# CTHT_0023240, Actin cytoskeleton-regulatory complex protein PAN1 in Chaetomium thermophilum

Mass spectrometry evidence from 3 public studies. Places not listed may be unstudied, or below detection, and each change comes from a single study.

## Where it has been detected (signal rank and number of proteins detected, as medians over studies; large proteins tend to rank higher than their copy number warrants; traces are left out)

* mycelium | #280 of 3700 (1 study)
* cultured cells | #1500 of 5000 (1 study)

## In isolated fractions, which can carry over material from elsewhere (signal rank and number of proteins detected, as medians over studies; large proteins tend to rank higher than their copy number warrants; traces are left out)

* cultured cells, high-molecular-weight SEC fractions | #820 of 3000 (1 study)